## PPP4R1 (Protein phosphatase 4 regulatory subunit 1) in Sus scrofa

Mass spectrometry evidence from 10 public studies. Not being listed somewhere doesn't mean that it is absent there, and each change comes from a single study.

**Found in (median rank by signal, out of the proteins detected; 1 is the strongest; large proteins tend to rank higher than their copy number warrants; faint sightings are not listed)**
endometrium	#1500 of 5100 (1 study)
pancreatic ductal organoids	#1900 of 8300 (1 study)
stomach fundus	#1500 of 2400 (1 study)
anterior pituitary cells	#2600 of 6400 (1 study)
pancreas	#3000 of 6500 (2 studies, 2200 to 3700)
jejunum	#2200 of 3500 (1 study)
granulosa cells	#2700 of 4300 (1 study)
pituitary gland	#3400 of 6400 (1 study)
liver	#3900 of 5600 (1 study)
lung	#4200 of 6100 (1 study)